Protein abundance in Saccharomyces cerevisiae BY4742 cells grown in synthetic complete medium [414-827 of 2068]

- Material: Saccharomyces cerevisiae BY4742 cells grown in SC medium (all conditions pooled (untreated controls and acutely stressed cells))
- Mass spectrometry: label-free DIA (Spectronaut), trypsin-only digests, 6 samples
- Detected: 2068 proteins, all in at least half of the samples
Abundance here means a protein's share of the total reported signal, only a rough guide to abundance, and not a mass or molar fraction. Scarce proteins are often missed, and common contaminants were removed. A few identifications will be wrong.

rank	symbol	description	share (ppm)
414	TUP1	General transcriptional corepressor TUP1	210
415	PRE9	Proteasome subunit alpha type-3	210
416	MVD1	Diphosphomevalonate decarboxylase	210
417	MLC1	Myosin light chain 1	210
418	THR1	Homoserine kinase	210
419	PST2	Protoplast secreted protein 2	210
420	NIP1	Eukaryotic translation initiation factor 3 subunit C	210
421	ILV6	Acetolactate synthase small subunit, mitochondrial	200
422	MIS1	C-1-tetrahydrofolate synthase, mitochondrial	200
423	SCL1	Proteasome subunit alpha type-1	200
424	ILV1	Threonine dehydratase, mitochondrial	200
425	ADE13	Adenylosuccinate lyase	200
426	LSC1	Succinate--CoA ligase [ADP-forming] subunit alpha, mitochondrial	200
427	ADH6	NADP-dependent alcohol dehydrogenase 6	200
428	GAR1	H/ACA ribonucleoprotein complex subunit GAR1	200
429	FRD1	Fumarate reductase 1	200
430	TOS1	Probable circularly permuted 1,3-beta-glucanase TOS1	200
431	SEC13	Protein transport protein SEC13	200
432	SER1	Phosphoserine aminotransferase	200
433	SMT3	Ubiquitin-like protein SMT3	200
434	UBC4	Ubiquitin-conjugating enzyme E2 4	200
435	URA4	Dihydroorotase	200
436	CTS1	Endochitinase	200
437	RPO21	DNA-directed RNA polymerase II subunit RPB1	190
438	CPR3	Peptidyl-prolyl cis-trans isomerase C, mitochondrial	190
439	DHH1	ATP-dependent RNA helicase DHH1	190
440	ARA1	D-arabinose dehydrogenase [NAD(P)+] heavy chain	190
441	RPB2	DNA-directed RNA polymerase II subunit RPB2	190
442	SOD2	Superoxide dismutase [Mn], mitochondrial	190
443	ADE16	Bifunctional purine biosynthesis protein ADE16	190
444	TIF35	Eukaryotic translation initiation factor 3 subunit G	190
445	NUP2	Nucleoporin NUP2	190
446	KES1	Oxysterol-binding protein homolog 4	190
447	SPT16	FACT complex subunit SPT16	190
448	FPR4	FK506-binding protein 4	180
449	GPD2	Glycerol-3-phosphate dehydrogenase [NAD(+)] 2, mitochondrial	180
450	YGR054W	Eukaryotic translation initiation factor 2A	180
451	PUP2	Proteasome subunit alpha type-5	180
452	NAP1	Nucleosome assembly protein	180
453	YNL208W	Uncharacterized protein YNL208W	180
454	CRN1	Coronin-like protein	180
455	LHP1	La protein homolog	180
456	HIS4	Histidine biosynthesis trifunctional protein	180
457	IMD4	Inosine-5'-monophosphate dehydrogenase 4	170
458	SRP1	Importin subunit alpha	170
459	GCN20	Protein GCN20	170
460	PRE5	Proteasome subunit alpha type-6	170
461	CPA2	Carbamoyl phosphate synthase arginine-specific large chain	170
462	RPT1	26S proteasome regulatory subunit 7 homolog	170
463	RDL1	Thiosulfate:glutathione sulfurtransferase	170
464	SBA1	Co-chaperone protein SBA1	170
465	NCP1	NADPH--cytochrome P450 reductase	170
466	FUM1	Fumarate hydratase, mitochondrial	170
467	HSP150	Cell wall mannoprotein HSP150	170
468	SEC24	Protein transport protein SEC24	170
469	MAE1	NAD-dependent malic enzyme, mitochondrial	170
470	QCR2	Cytochrome b-c1 complex subunit 2, mitochondrial	170
471	TPS1	Alpha,alpha-trehalose-phosphate synthase [UDP-forming] 56 kDa subunit	170
472	RHO1	GTP-binding protein RHO1	170
473	YMR315W	Uncharacterized protein YMR315W	170
474	TOM40	Mitochondrial import receptor subunit TOM40	170
475	ALD4	Potassium-activated aldehyde dehydrogenase, mitochondrial	160
476	NHP6A	Non-histone chromosomal protein 6A	160
477	YPT1	GTP-binding protein YPT1	160
478	HAS1	ATP-dependent RNA helicase HAS1	160
479	HXT3	Low-affinity glucose transporter HXT3	160
480	RPT3	26S proteasome regulatory subunit 6B homolog	160
481	GCV3	Glycine cleavage system H protein, mitochondrial	160
482	GLR1	Glutathione reductase	160
483	ARG4	Argininosuccinate lyase	160
484	TPM2	Tropomyosin-2	160
485	RNA1	Ran GTPase-activating protein 1	160
486	TMA7	Translation machinery-associated protein 7	160
487	GDI1	Rab GDP-dissociation inhibitor	160
488	DBP5	ATP-dependent RNA helicase DBP5	160
489	ARG1	Argininosuccinate synthase	160
490	YKT6	Synaptobrevin homolog YKT6	150
491	GLC7	Serine/threonine-protein phosphatase PP1-2	150
492	NUG1	Nuclear GTP-binding protein NUG1	150
493	DBP3	ATP-dependent RNA helicase DBP3	150
494	PRP43	Pre-mRNA-splicing factor ATP-dependent RNA helicase PRP43	150
495	VMA6	V-type proton ATPase subunit d	150
496	COR1	Cytochrome b-c1 complex subunit 1, mitochondrial	150
497	KGD1	2-oxoglutarate dehydrogenase, mitochondrial	150
498	FAA4	Long-chain-fatty-acid--CoA ligase 4	150
499	RPN11	Ubiquitin carboxyl-terminal hydrolase RPN11	150
500	PRE6	Proteasome subunit alpha type-4	150
501	NOP7	Pescadillo homolog	150
502	URA5	Orotate phosphoribosyltransferase 1	150
503	NOG1	Nucleolar GTP-binding protein 1	150
504	YPR1	Aldehyde reductase YPR1	150
505	LYS12	Homoisocitrate dehydrogenase, mitochondrial	150
506	RPN2	26S proteasome regulatory subunit RPN2	150
507	MRP8	Uncharacterized protein MRP8	150
508	MIR1	Mitochondrial phosphate carrier protein	150
509	EXG1	Glucan 1,3-beta-glucosidase I/II	140
510	CRP1	Cruciform DNA-recognizing protein 1	140
511	WWM1	WW domain-containing protein WWM1	140
512	YMR099C	Glucose-6-phosphate 1-epimerase	140
513	HEM15	Ferrochelatase, mitochondrial	140
514	GCS1	ADP-ribosylation factor GTPase-activating protein GCS1	140
515	CPR5	Peptidyl-prolyl cis-trans isomerase D	140
516	RPL24A	Large ribosomal subunit protein eL24A	140
517	RSP5	E3 ubiquitin-protein ligase RSP5	140
518	NAT1	N-terminal acetyltransferase A complex subunit NAT1	140
519	RPT2	26S proteasome regulatory subunit 4 homolog	140
520	EIS1	Eisosome protein 1	140
521	YPT31	GTP-binding protein YPT31/YPT8	130
522	RPL36A	Large ribosomal subunit protein eL36A	130
523	PMT1	Dolichyl-phosphate-mannose--protein mannosyltransferase 1	130
524	VMA7	V-type proton ATPase subunit F	130
525	ASP1	L-asparaginase 1	130
526	RPL14B	Large ribosomal subunit protein eL14B	130
527	CAF20	Cap-associated protein CAF20	130
528	MDH1	Malate dehydrogenase, mitochondrial	130
529	PRS1	Ribose-phosphate pyrophosphokinase 1	130
530	RPC40	DNA-directed RNA polymerases I and III subunit RPAC1	130
531	ZPR1	Zinc finger chaperone ZPR1	130
532	EBP2	rRNA-processing protein EBP2	130
533	NPT1	Nicotinate phosphoribosyltransferase	130
534	IDI1	Isopentenyl-diphosphate delta-isomerase	130
535	YPL225W	Protein PBDC1 homolog	120
536	POL30	Proliferating cell nuclear antigen	120
537	RVB2	RuvB-like protein 2	120
538	APT1	Adenine phosphoribosyltransferase 1	120
539	BCY1	cAMP-dependent protein kinase regulatory subunit	120
540	MTC1	Maintenance of telomere capping protein 1	120
541	ARO3	Phospho-2-dehydro-3-deoxyheptonate aldolase, phenylalanine-inhibited	120
542	HEK2	Heterogeneous nuclear rnp K-like protein 2	120
543	DSK2	Ubiquitin domain-containing protein DSK2	120
544	SHB17	Sedoheptulose 1,7-bisphosphatase	120
545	ARP2	Actin-related protein 2	120
546	RPT6	26S proteasome regulatory subunit 8 homolog	120
547	YGP1	Protein YGP1	120
548	SPT5	Transcription elongation factor SPT5	120
549	GRX2	Glutaredoxin-2	120
550	SEC4	Ras-related protein SEC4	120
551	SCW10	Probable family 17 glucosidase SCW10	120
552	ARI1	NADPH-dependent aldehyde reductase ARI1	120
553	KAP95	Importin subunit beta-1	120
554	PDX3	Pyridoxamine 5'-phosphate oxidase	120
555	RPC19	DNA-directed RNA polymerases I and III subunit RPAC2	120
556	RPN8	26S proteasome regulatory subunit RPN8	110
557	ADE12	Adenylosuccinate synthetase	110
558	HMF1	Protein HMF1	110
559	MDH3	Malate dehydrogenase, peroxisomal	110
560	PBI2	Protease B inhibitor 2	110
561	HIS7	Imidazole glycerol phosphate synthase hisHF	110
562	UTR2	Congo red hypersensitive protein 2	110
563	NOP2	25S rRNA (cytosine(2870)-C(5))-methyltransferase	110
564	NOP12	Nucleolar protein 12	110
565	GRX1	Glutaredoxin-1	110
566	RPT4	26S proteasome subunit RPT4	110
567	AIP1	Actin-interacting protein 1	110
568	PGM1	Phosphoglucomutase 1	110
569	RBL2	Tubulin-specific chaperone A	110
570	NOP10	H/ACA ribonucleoprotein complex subunit NOP10	110
571	BBC1	Myosin tail region-interacting protein MTI1	110
572	YCP4	Flavoprotein-like protein YCP4	110
573	JIP5	WD repeat-containing protein JIP5	100
574	TPA1	Prolyl 3,4-dihydroxylase TPA1	100
575	FSH1	Family of serine hydrolases 1	100
576	RAD23	UV excision repair protein RAD23	100
577	CPS1	Carboxypeptidase S	100
578	RPC10	DNA-directed RNA polymerases I, II, and III subunit RPABC4	100
579	YKE2	Prefoldin subunit 6	100
580	SAC1	Phosphatidylinositol-3-phosphatase SAC1	100
581	GRE3	NADPH-dependent aldose reductase GRE3	100
582	RET2	Coatomer subunit delta	100
583	SSS1	Protein transport protein SSS1	100
584	YTM1	Ribosome biogenesis protein YTM1	100
585	NOP6	Nucleolar protein 6	100
586	SOL3	6-phosphogluconolactonase 3	100
587	RPN10	26S proteasome regulatory subunit RPN10	99
588	PUB1	Nuclear and cytoplasmic polyadenylated RNA-binding protein PUB1	99
589	SSO2	Protein SSO2	99
590	ERG11	Lanosterol 14-alpha demethylase CYP51	99
591	POB3	FACT complex subunit POB3	99
592	THO1	Protein THO1	99
593	PRE1	Proteasome subunit beta type-4	98
594	FCY1	Cytosine deaminase	98
595	TDH1	Glyceraldehyde-3-phosphate dehydrogenase 1	97
596	CRM1	Exportin-1	97
597	KRE33	RNA cytidine acetyltransferase	97
598	SIM1	Probable secreted beta-glucosidase SIM1	95
599	MRT4	Ribosome assembly factor MRT4	95
600	ALD5	Aldehyde dehydrogenase 5, mitochondrial	95
601	ADE1	Phosphoribosylaminoimidazole-succinocarboxamide synthase	95
602	RPL40A	Ubiquitin-ribosomal protein eL40A fusion protein	94
603	SRP40	Suppressor protein SRP40	94
604	CDC37	Hsp90 co-chaperone Cdc37	93
605	YNR021W	UPF0674 endoplasmic reticulum membrane protein YNR021W	93
606	TRP3	Multifunctional tryptophan biosynthesis protein	92
607	RKI1	Ribose-5-phosphate isomerase	92
608	ARX1	Probable metalloprotease ARX1	92
609	CIT1	Citrate synthase, mitochondrial	92
610	GSF2	Glucose-signaling factor 2	91
611	RPT5	26S proteasome regulatory subunit 6A	91
612	BRX1	Ribosome biogenesis protein BRX1	91
613	PNO1	Pre-rRNA-processing protein PNO1	90
614	PRE10	Probable proteasome subunit alpha type-7	90
615	RPO26	DNA-directed RNA polymerases I, II, and III subunit RPABC2	89
616	RVS167	Reduced viability upon starvation protein 167	89
617	MIX17	Mitochondrial intermembrane space cysteine motif-containing protein MIX17	89
618	HCH1	Hsp90 co-chaperone HCH1	89
619	AAH1	Adenine deaminase	88
620	MAP2	Methionine aminopeptidase 2	88
621	ERV25	Endoplasmic reticulum vesicle protein 25	87
622	CHO2	Phosphatidylethanolamine N-methyltransferase	87
623	UBC1	Ubiquitin-conjugating enzyme E2 1	86
624	PGA3	Plasma membrane-associated coenzyme Q6 reductase PGA3	86
625	PRS5	Ribose-phosphate pyrophosphokinase 5	86
626	VMA8	V-type proton ATPase subunit D	86
627	RRB1	Ribosome assembly protein RRB1	86
628	MCK1	Protein kinase MCK1	85
629	PHO3	Constitutive acid phosphatase	85
630	WBP1	Dolichyl-diphosphooligosaccharide--protein glycosyltransferase subunit WBP1	85
631	SEC7	ADP-ribosylation factor guanine nucleotide-exchange factor SEC7	85
632	RAS2	Ras-like protein 2	85
633	SHP1	UBX domain-containing protein 1	85
634	RPN6	26S proteasome regulatory subunit RPN6	84
635	PWP1	Periodic tryptophan protein 1	84
636	HIS1	ATP phosphoribosyltransferase	84
637	SEC63	Protein translocation protein SEC63	83
638	CAJ1	Protein CAJ1	83
639	SLA2	Protein SLA2	83
640	YER156C	MYG1 protein YER156C	83
641	SPT6	Transcription elongation factor SPT6	82
642	SEC18	Vesicular-fusion protein SEC18	82
643	PAN5	2-dehydropantoate 2-reductase	82
644	TIM50	Mitochondrial import inner membrane translocase subunit TIM50	82
645	KTR1	Alpha-1,2 mannosyltransferase KTR1	82
646	VAC8	Vacuolar protein 8	82
647	YIP3	Prenylated Rab acceptor 1	81
648	FPR2	Peptidyl-prolyl cis-trans isomerase FPR2	81
649	VTC4	Vacuolar transporter chaperone complex subunit 4	81
650	TY1A-DR1	Transposon Ty1-DR1 Gag polyprotein	81
651	CDC3	Cell division control protein 3	81
652	NOP13	Nucleolar protein 13	79
653	PRE3	Proteasome subunit beta type-1	78
654	AHA1	Hsp90 co-chaperone AHA1	78
655	MDN1	Midasin	78
656	NIF3	NGG1-interacting factor 3	78
657	TRM1	tRNA (guanine(26)-N(2))-dimethyltransferase, mitochondrial	77
658	YGL242C	Ankyrin repeat-containing protein YGL242C	77
659	RHO3	GTP-binding protein RHO3	76
660	EMP24	Endosomal protein P24B	76
661	TIF6	Eukaryotic translation initiation factor 6	76
662	YBL036C	Pyridoxal phosphate homeostasis protein	76
663	ERG2	C-8 sterol isomerase ERG2	76
664	RPN13	26S proteasome regulatory subunit RPN13	75
665	HMO1	High mobility group protein 1	75
666	TAF14	Transcription initiation factor TFIID subunit 14	75
667	SRP54	Signal recognition particle subunit SRP54	75
668	HOM3	Aspartokinase	75
669	ABP140	tRNA(Thr) (cytosine(32)-N(3))-methyltransferase	75
670	YPR148C	Uncharacterized protein YPR148C	75
671	RFA1	Replication factor A protein 1	75
672	GGA2	ADP-ribosylation factor-binding protein GGA2	75
673	TIM44	Mitochondrial import inner membrane translocase subunit TIM44	75
674	ATP5	ATP synthase subunit 5, mitochondrial	74
675	PAN1	Actin cytoskeleton-regulatory complex protein PAN1	74
676	RPA49	DNA-directed RNA polymerase I subunit RPA49	74
677	TMA22	Translation machinery-associated protein 22	74
678	SEC61	Protein transport protein SEC61	74
679	TSL1	Trehalose synthase complex regulatory subunit TSL1	74
680	PMA2	Plasma membrane ATPase 2	74
681	CUE5	Ubiquitin-binding protein CUE5	73
682	QRI1	UDP-N-acetylglucosamine pyrophosphorylase	72
683	CSR1	Phosphatidylinositol transfer protein CSR1	72
684	RPN9	26S proteasome regulatory subunit RPN9	71
685	LAP3	Cysteine proteinase 1, mitochondrial	71
686	PSE1	Importin subunit beta-3	71
687	SEC28	Coatomer subunit epsilon	71
688	BRO1	Vacuolar-sorting protein BRO1	71
689	URA6	Uridylate kinase	70
690	HYR1	Glutathione peroxidase-like peroxiredoxin HYR1	70
691	UBP6	Ubiquitin carboxyl-terminal hydrolase 6	70
692	SEC17	Alpha-soluble NSF attachment protein	70
693	RPB8	DNA-directed RNA polymerases I, II, and III subunit RPABC3	70
694	ARC40	Actin-related protein 2/3 complex subunit 1	70
695	PRE8	Proteasome subunit alpha type-2	69
696	COX6	Cytochrome c oxidase subunit 6, mitochondrial	69
697	ARO7	Chorismate mutase	69
698	NOG2	Nucleolar GTP-binding protein 2	69
699	GPP2	Glycerol-1-phosphate phosphohydrolase 2	69
700	ADE17	Bifunctional purine biosynthesis protein ADE17	69
701	RBG2	Ribosome-interacting GTPase 2	69
702	KRE2	Glycolipid 2-alpha-mannosyltransferase	69
703	NHP6B	Non-histone chromosomal protein 6B	68
704	ERP1	Protein ERP1	68
705	TMA20	Translation machinery-associated protein 20	68
706	ATP3	ATP synthase subunit gamma, mitochondrial	68
707	DRS1	ATP-dependent RNA helicase DRS1	68
708	KRI1	Protein KRI1	68
709	ERG1	Squalene epoxidase ERG1	68
710	ETT1	Enhancer of translation termination 1	68
711	TUM1	Thiosulfate sulfurtransferase TUM1	68
712	MTR4	ATP-dependent RNA helicase DOB1	67
713	CUB1	Cu(2+) suppressing and bleomycin sensitive protein 1	67
714	NUM1	Nuclear migration protein NUM1	66
715	RTC3	Restriction of telomere capping protein 3	66
716	ERG9	Squalene synthase ERG9	65
717	CAR2	Ornithine aminotransferase	65
718	CPA1	Carbamoyl phosphate synthase arginine-specific small chain	65
719	MRI1	Methylthioribose-1-phosphate isomerase	65
720	ACP1	Acyl carrier protein, mitochondrial	65
721	GAS3	Probable 1,3-beta-glucanosyltransferase GAS3	65
722	HEM2	Delta-aminolevulinic acid dehydratase	65
723	LYS9	Saccharopine dehydrogenase [NADP(+), L-glutamate-forming]	65
724	PBP1	PAB1-binding protein 1	65
725	SRP21	Signal recognition particle subunit SRP21	65
726	TPS2	Trehalose-phosphatase	65
727	ARC35	Actin-related protein 2/3 complex subunit 2	64
728	RVS161	Reduced viability upon starvation protein 161	64
729	GLO3	ADP-ribosylation factor GTPase-activating protein GLO3	64
730	HPT1	Hypoxanthine-guanine phosphoribosyltransferase	64
731	SRM1	Guanine nucleotide exchange factor SRM1	64
732	ARC15	Actin-related protein 2/3 complex subunit 5	64
733	HAM1	Inosine triphosphate pyrophosphatase	63
734	DUT1	Deoxyuridine 5'-triphosphate nucleotidohydrolase	63
735	MCA1	Metacaspase-1	63
736	PHB1	Prohibitin-1	63
737	ERB1	Ribosome biogenesis protein ERB1	63
738	RBG1	Ribosome-interacting GTPase 1	62
739	GAS5	1,3-beta-glucanosyltransferase GAS5	62
740	ERV46	ER-derived vesicles protein ERV46	62
741	KGD2	Dihydrolipoyllysine-residue succinyltransferase component of 2-oxoglutarate dehydrogenase complex, mitochondrial	62
742	YAR1	Ankyrin repeat-containing protein YAR1	62
743	ENT3	Epsin-3	62
744	GRE2	NADPH-dependent methylglyoxal reductase GRE2	61
745	RPN3	26S proteasome regulatory subunit RPN3	61
746	ARG5,6	Protein ARG5,6, mitochondrial	61
747	RDI1	Rho GDP-dissociation inhibitor	61
748	PRS3	Ribose-phosphate pyrophosphokinase 3	60
749	ALO1	D-arabinono-1,4-lactone oxidase	60
750	CIS3	Cell wall mannoprotein CIS3	60
751	MCR1	NADH-cytochrome b5 reductase 2	60
752	MDY2	Ubiquitin-like protein MDY2	60
753	COX4	Cytochrome c oxidase subunit 4, mitochondrial	60
754	SVF1	Ceramide-binding protein SVF1	60
755	RRP12	Ribosomal RNA-processing protein 12	60
756	CCS1	Superoxide dismutase 1 copper chaperone	60
757	YJL055W	LOG family protein YJL055W	60
758	ZRC1	Vacuolar zinc transporter ZRC1	59
759	PRE2	Proteasome subunit beta type-5	59
760	IRC22	Increased recombination centers protein 22	59
761	YOP1	Protein YOP1	58
762	SSD1	Protein SSD1	58
763	STE24	CAAX prenyl protease 1	58
764	RIB3	3,4-dihydroxy-2-butanone 4-phosphate synthase	58
765	IST2	Increased sodium tolerance protein 2	58
766	PUS1	tRNA pseudouridine synthase 1	58
767	CDC10	Cell division control protein 10	58
768	PUP3	Proteasome subunit beta type-3	58
769	IKI3	Elongator complex protein 1	58
770	PDX1	Pyruvate dehydrogenase complex protein X component, mitochondrial	57
771	SSP120	Protein SSP120	57
772	YLR257W	Uncharacterized protein YLR257W	57
773	GIM5	Prefoldin subunit 5	57
774	SFA1	S-(hydroxymethyl)glutathione dehydrogenase	57
775	SPN1	Transcription factor SPN1	56
776	MMS2	Ubiquitin-conjugating enzyme variant MMS2	56
777	MNP1	Large ribosomal subunit protein bL12m	56
778	TRM82	tRNA (guanine-N(7)-)-methyltransferase non-catalytic subunit TRM82	56
779	CDC42	Cell division control protein 42	56
780	GDA1	Guanosine-diphosphatase	56
781	SFM1	Protein arginine N-methyltransferase SFM1	56
782	SLC1	1-acyl-sn-glycerol-3-phosphate acyltransferase	55
783	MAK21	Ribosome biogenesis protein MAK21	55
784	RPS26B	Small ribosomal subunit protein eS26B	55
785	UFD2	E4 ubiquitin-protein ligase UFD2	55
786	NAB2	Nuclear polyadenylated RNA-binding protein NAB2	55
787	LSC2	Succinate--CoA ligase [ADP-forming] subunit beta, mitochondrial	54
788	GRX3	Monothiol glutaredoxin-3	54
789	RPN7	26S proteasome regulatory subunit RPN7	54
790	HHO1	Histone H1	54
791	RPN5	26S proteasome regulatory subunit RPN5	54
792	NFU1	NifU-like protein, mitochondrial	54
793	RPN12	26S proteasome regulatory subunit RPN12	54
794	ETR1	Enoyl-[acyl-carrier-protein] reductase, mitochondrial	54
795	RPB5	DNA-directed RNA polymerases I, II, and III subunit RPABC1	53
796	EMG1	Ribosomal RNA small subunit methyltransferase NEP1	53
797	ELO3	Fatty acid elongase 3	53
798	QCR6	Cytochrome b-c1 complex subunit 6, mitochondrial	53
799	EHT1	Medium-chain fatty acid ethyl ester synthase/esterase 2	53
800	PMT4	Dolichyl-phosphate-mannose--protein mannosyltransferase 4	53
801	LCB2	Serine palmitoyltransferase 2	53
802	YGR130C	Uncharacterized protein YGR130C	52
803	ADE4	Amidophosphoribosyltransferase	52
804	ADE2	Phosphoribosylaminoimidazole carboxylase	52
805	FMP52	Protein FMP52, mitochondrial	51
806	LSO2	Protein LSO2	51
807	HSP31	Glutathione-independent glyoxalase HSP31	51
808	BRE5	UBP3-associated protein BRE5	51
809	CAR1	Arginase	51
810	ATP7	ATP synthase subunit d, mitochondrial	51
811	RSC8	Chromatin structure-remodeling complex protein RSC8	51
812	DPH5	Diphthine methyl ester synthase	51
813	TCB1	Tricalbin-1	51
814	YCK2	Casein kinase I homolog 2	51
815	EMC1	ER membrane protein complex subunit 1	51
816	YPT52	GTP-binding protein YPT52	50
817	CWP1	Cell wall protein CWP1	50
818	PRC1	Carboxypeptidase Y	50
819	CDC36	General negative regulator of transcription subunit 2	50
820	RPA12	DNA-directed RNA polymerase I subunit RPA12	49
821	PBP4	Protein PBP4	49
822	CCP1	Cytochrome c peroxidase, mitochondrial	49
823	NOP16	Nucleolar protein 16	49
824	GBP2	Serine/arginine (SR)-type shuttling mRNA binding protein GBP2	49
825	SMI1	Cell wall assembly regulator SMI1	48
826	NDE1	External NADH-ubiquinone oxidoreductase 1, mitochondrial	48
827	NMD3	60S ribosomal export protein NMD3	48